Title: rps27.2 (40S ribosomal protein S27), Danio rerio

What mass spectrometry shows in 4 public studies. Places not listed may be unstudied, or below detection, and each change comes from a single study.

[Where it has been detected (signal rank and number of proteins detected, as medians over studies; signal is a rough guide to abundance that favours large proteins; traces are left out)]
- larval trunk: no. 490 of 6800 (1 study)
- embryo: no. 560 of 3800 (1 study)
- liver: no. 680 of 5200 (1 study)
- PAC2 cells: no. 1900 of 6400 (1 study)